**Aminoacyl-tRNA hydrolase (Dmel\CG14903), Drosophila melanogaster**

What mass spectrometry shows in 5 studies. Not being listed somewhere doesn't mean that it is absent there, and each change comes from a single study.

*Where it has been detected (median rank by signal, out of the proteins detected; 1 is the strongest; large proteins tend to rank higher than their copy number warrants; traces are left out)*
prepupa; rank 2600 of 6900 (1 study)
head; rank 2800 of 5100 (2 studies, 2500 to 3100)
testis; rank 3300 of 5700 (1 study)

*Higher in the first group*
dissected guts of adult female Drosophila melanogaster; P. entomophila infection (16 h) vs uninfected: quantified only in female 16 h infected (n=5)